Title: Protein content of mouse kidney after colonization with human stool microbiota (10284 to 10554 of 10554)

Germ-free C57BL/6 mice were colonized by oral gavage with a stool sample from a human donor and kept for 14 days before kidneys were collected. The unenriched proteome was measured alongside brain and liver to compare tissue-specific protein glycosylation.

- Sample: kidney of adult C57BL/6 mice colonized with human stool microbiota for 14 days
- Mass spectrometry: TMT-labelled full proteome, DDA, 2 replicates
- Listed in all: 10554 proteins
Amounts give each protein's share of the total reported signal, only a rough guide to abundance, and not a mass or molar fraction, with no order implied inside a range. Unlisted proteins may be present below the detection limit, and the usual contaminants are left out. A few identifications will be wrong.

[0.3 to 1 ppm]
- Anxa8
- Bcorl1
- Cep152
- Cep162
- Cep63
- Dcaf12l1
- Ddb2
- Endou
- Epha3
- Ginm1
- Ints6l
- Kcnd1
- Lratd1
- Mapk11
- Nipal2
- Onecut1
- Pcdhga12
- Pheta1
- Ppp1r3c
- Ppp1r3e
- Rerg
- Rnd1
- Slc38a5
- Smco3
- Tasp1
- Ttc39a
- Ttll4
- Zfp446
- Znhit3

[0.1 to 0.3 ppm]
- Aasdh
- Abcb1b
- Abhd14a
- Acvr1
- Acvr1c
- Adh6a
- Adra2a
- Aen
- Aff1
- Akr1c12
- Ankfn1
- Arl4a
- Asb7
- Asnsd1
- Asxl2
- Atad2
- B4galnt4
- Bach2
- Bcor
- Bicral
- Brms1
- C2cd3
- Camp
- Capn10
- Casz1
- Ccdc30
- Ccdc8
- Cdin1
- Cdkn2d
- Cep164
- Cep20
- Cfap20dc
- Cfap74
- Cfap97
- Chst14
- Chst15
- Cilk1
- Clec1b
- Col25a1
- Col6a4
- Crh
- Dna2
- Dnaaf11
- Dnaaf19
- Dnajc14
- Dok3
- Dok7
- Dpf1
- Dusp19
- E4f1
- Egr1
- Eif2ak1
- Epb41l4a
- Epha1
- Ercc6l2
- Etv3
- Extl1
- Fam83g
- Gal3st1
- Galnt13
- Galnt9
- Gdpd2
- Gfpt2
- Gimap6
- Gimd1
- Gpank1
- Gpr62
- Gprin2
- Gtf2ird1
- Hmcn1
- Hs3st1
- Htr2c
- Iffo2
- Ikzf1
- Il17rd
- Inhbe
- Ino80c
- Irak3
- Kcnk4
- Kcp
- Kctd6
- Kctd7
- Kif26b
- Kifc5b
- Klhdc8a
- Lamb3
- Large1
- Lgals12
- Lgals4
- Lins1
- Lmbr1
- Lrp12
- LRWD1
- Lsm11
- Mak16
- Mcub
- Megf10
- Mex3d
- Mgat4a
- Mlh3
- Mllt6
- Mlxip
- Mmel1
- Mmp2
- Mppe1
- Mroh7
- Msi1
- Nap1l3
- Ncf4
- Ndst4
- Nfatc2
- Nog
- Npas2
- Nrip1
- Nthl1
- Nxf3
- Olig2
- Orc2
- Pabir2
- Pax6
- Pcdhb17
- Pcdhga6
- Pde6c
- Phf20
- Phtf2
- Piwil4
- Pla2r1
- Plb1
- Plek2
- Pm20d2
- Pot1b
- Ppm1j
- Prdm16
- Prelid3b
- Prlr
- Pwwp2b
- Q3TTL0 (Uncharacterized protein C3orf38 homolog)
- Q3UPC7 (Uncharacterized protein KIAA0825 homolog)
- Q8BZJ8 (Uncharacterized protein C8orf34 homolog)
- Q8R3C1 (Uncharacterized protein C2orf42 homolog)
- Q8VCE4 (Uncharacterized protein C9orf40 homolog)
- Rab19
- Rab39a
- Ranbp3l
- Rassf7
- Raver2
- Rbfox1
- Rbm18
- Recql4
- Rhobtb1
- Rlf
- Rnf125
- Rnf19a
- Rpp25
- Sall1
- Sbk1
- Scnm1
- Serpinb2
- Serpinb9g
- Setmar
- Sik1
- Slc13a4
- Slc34a2
- Slc35d3
- Slc39a5
- Snapc4
- Spn
- Spon2
- Sppl3
- Spsb2
- Sstr2
- Sulf2
- Sult2b1
- Swt1
- Tac3
- Tafa2
- Thrb
- Tlr13
- Tmtc2
- Tnks2
- Trim27
- Trpv5
- Tshz3
- Tspan31
- Ttc23
- Ube2s
- Ulbp1
- Unc5b
- Usp21
- Utp14b
- Vstm4
- Wdr76
- Wscd1
- Zbtb1
- Zbtb44
- Zbtb46
- Zdhhc2
- Zdhhc4
- Zfat
- Zfp217
- Zfp395
- Zfpm2
- Zic1
- Zmym1
- Znf277
- Znf628

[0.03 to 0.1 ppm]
- Bcl9
- Bhlhe22
- Ca11
- Cep192
- Cep95
- Cyp26b1
- Cyp3a16
- Fhdc1
- Frmpd1
- Garem2
- Hs3st3a1
- Ifnar1
- Jun
- Kctd14
- Klb
- Lrig2
- Mki67
- Neurod2
- Nr4a3
- Nrg2
- Pcdhb1
- Pcdhga9
- Pnrc1
- Ppm1d
- Ptchd4
- R3hdm4
- Smad9
- Spire2
- Styx
- Supt20h
- Tfec
- Tmprss2
- Trim45
- Zfp799
- Znf276
- Znf827